== copZ, Copper chaperone CopZ in Bacillus subtilis ==

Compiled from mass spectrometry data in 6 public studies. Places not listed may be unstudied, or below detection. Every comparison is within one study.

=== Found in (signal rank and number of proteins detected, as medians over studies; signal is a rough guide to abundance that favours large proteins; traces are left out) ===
- spores and germinating cells [#290 of 1500 (1 study)]
- pellicle biofilm [#590 of 2500 (1 study)]
- cultured cells [#820 of 1700 (4 studies, 330 to 1100)]

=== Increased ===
- 3% ethanol (60 min) vs untreated — Bacillus subtilis PY79 wild-type cells — 2.2× (n=3)
- 3% ethanol (60 min) vs untreated, in stressosome deletion strain — Bacillus subtilis PY79 cells with clean deletion of rsbRA-rsbS and all other stressosome components — 1.8× (n=3)
- 3% ethanol (60 min) vs untreated, in rsbRA/rsbS stop-codon strain — Bacillus subtilis PY79 cells with stop codons in rsbRA and rsbS and deletion of other stressosome components — 2.9× (n=3)

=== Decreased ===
- 20 h vs 8 h of biofilm growth — pellicle biofilm of Bacillus subtilis NCIB 3610 — 5.6× (n=3)
- 32 h vs 8 h of biofilm growth — pellicle biofilm of Bacillus subtilis NCIB 3610 — 3.6× (n=3)